rpsC – 30S ribosomal protein S3 in Citrobacter rodentium [D2TMI9]

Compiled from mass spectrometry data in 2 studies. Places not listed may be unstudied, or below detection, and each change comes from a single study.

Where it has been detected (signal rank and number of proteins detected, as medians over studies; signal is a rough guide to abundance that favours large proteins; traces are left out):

colon epithelium (Mus musculus with Citrobacter rodentium)	#4300 of 6300 (1 study)

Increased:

wild-type C. rodentium-attached cells (6 dpi) vs uninfected, in EpCAM+ colonic epithelial cells sorted from distal colon of C57BL/6 mice: 33× (n=3)
CRM12 C. rodentium-attached cells (6 dpi) vs uninfected, in EpCAM+ colonic epithelial cells sorted from distal colon of C57BL/6 mice: 11× (n=3)
C. rodentium-attached vs non-attached cells, wild-type infection at 6 dpi, in EpCAM+ colonic epithelial cells sorted from distal colon of C57BL/6 mice: 12× (n=3)
C. rodentium-attached vs non-attached cells, CRM12 infection at 6 dpi, in EpCAM+ colonic epithelial cells sorted from distal colon of C57BL/6 mice: 4.6× (n=3)